== LOC610164 Uncharacterized protein, Canis lupus [J9P7P2] ==

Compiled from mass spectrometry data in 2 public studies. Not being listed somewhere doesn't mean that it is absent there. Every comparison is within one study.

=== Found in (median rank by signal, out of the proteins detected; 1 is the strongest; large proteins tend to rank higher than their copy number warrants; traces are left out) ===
  mammary tumor; no. 180 of 2000 (1 study)

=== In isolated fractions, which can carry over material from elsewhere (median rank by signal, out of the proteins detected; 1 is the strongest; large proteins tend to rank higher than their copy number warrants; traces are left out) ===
  jejunum, mucus; no. 370 of 3500 (1 study)
  proximal colon, mucus; no. 370 of 3200 (1 study)
  distal colon, mucus; no. 460 of 3600 (1 study)
  duodenum, mucus; no. 450 of 3300 (1 study)
  ileum, mucus; no. 510 of 3100 (1 study)